Phenylalanine--tRNA ligase alpha subunit (pheS), Proteus mirabilis [B4ETL0]

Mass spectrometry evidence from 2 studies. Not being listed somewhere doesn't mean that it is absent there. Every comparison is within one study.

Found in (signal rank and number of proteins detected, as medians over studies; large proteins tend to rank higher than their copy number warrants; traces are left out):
  cultured cells | #170 of 1700 (1 study)
  biofilm (Proteus mirabilis with Escherichia coli with Enterococcus faecalis) | #510 of 5700 (1 study)
  biofilm (Proteus mirabilis with Escherichia coli) | #500 of 5300 (1 study)
  biofilm (Proteus mirabilis with Enterococcus faecalis) | #510 of 5000 (1 study)